# Saccharomyces cerevisiae RHO2 – GTP-binding protein RHO2

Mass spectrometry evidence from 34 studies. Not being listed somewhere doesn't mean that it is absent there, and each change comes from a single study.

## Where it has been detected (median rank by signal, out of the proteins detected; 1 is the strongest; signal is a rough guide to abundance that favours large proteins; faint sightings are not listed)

- cultured cells  rank 2000 of 3800 (30 studies, middle half 1600 to 2400)

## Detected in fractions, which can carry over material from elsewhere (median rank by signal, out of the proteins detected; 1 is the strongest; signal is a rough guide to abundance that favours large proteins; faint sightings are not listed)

- cultured cells, 6,000 g pellet  rank 500 of 4000 (1 study)
- cultured cells, 12,000 g pellet  rank 500 of 3600 (1 study)
- cultured cells, 3,000 g pellet  rank 600 of 3900 (1 study)
- cultured cells, 1,000 g pellet  rank 610 of 3900 (1 study)
- cultured cells, vacuolar membrane  rank 720 of 2600 (1 study)
- cultured cells, nucleus  rank 840 of 3300 (1 study)
- cultured cells, mitochondria  rank 930 of 3500 (2 studies, 740 to 1100)

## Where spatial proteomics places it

- plasma membrane  yeast cells

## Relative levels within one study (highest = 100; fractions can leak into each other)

- fractions of cultured cells: 6,000 g pellet 100, 3,000 g pellet 87, 1,000 g pellet 82, 12,000 g pellet 73, down to 24,000 g pellet 13

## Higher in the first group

- Saccharomyces cerevisiae chemostat cultures at dilution rate 0.2 per hour | nitrogen limitation (C/N 30) vs carbon limitation | 1.9-fold (n=2)
- Saccharomyces cerevisiae chemostat cultures at dilution rate 0.2 per hour | nitrogen limitation (C/N 50) vs carbon limitation | 2.9-fold (n=2)
- Saccharomyces cerevisiae chemostat cultures at dilution rate 0.2 per hour | nitrogen limitation (C/N 115) vs carbon limitation | 3.5-fold (n=2)
- Saccharomyces cerevisiae BY4741 rrp6 deletion cells vs Saccharomyces cerevisiae BY4741 wild-type cells | rrp6 deletion vs wild type, both naive | 1.6-fold (n=4)

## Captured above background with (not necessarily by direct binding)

- streptavidin pull-downs from biotin-labelled Saccharomyces cerevisiae cells treated with rapamycin (200 ng/ml, 30 min) | TurboID-V5-Rts3 vs TurboID-V5-Envy | quantified only in TurboID-Rts3 (n=3)